## Metabolites identified in the small intestine of pregnant mice at embryonic day 17.5

Small intestine was collected from pregnant mice at day 17.5 of gestation, and its small molecules were identified by untargeted LC-MS/MS with spectral library matching. The dams came from a maternal immune activation study, injected with the viral mimic poly(I:C) or with saline. The dams had also been given the antibiotic streptomycin to disrupt their gut bacteria. The list pools all of these conditions.

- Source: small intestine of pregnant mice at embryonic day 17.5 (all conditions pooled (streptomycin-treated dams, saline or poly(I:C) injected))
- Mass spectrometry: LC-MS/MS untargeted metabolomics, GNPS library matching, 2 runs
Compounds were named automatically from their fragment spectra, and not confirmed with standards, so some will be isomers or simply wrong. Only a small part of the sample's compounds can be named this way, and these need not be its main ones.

| compound | runs seen in |
| --- | --- |
| Glutamic acid | 2/2 |
| Glycerophosphocholine | 1/2 |
| N6-Succinyladenosine | 1/2 |
| Tyrosine | 1/2 |

Glycerophosphocholine comes from the breakdown of phosphatidylcholine and is a common metabolite of mucosal tissues.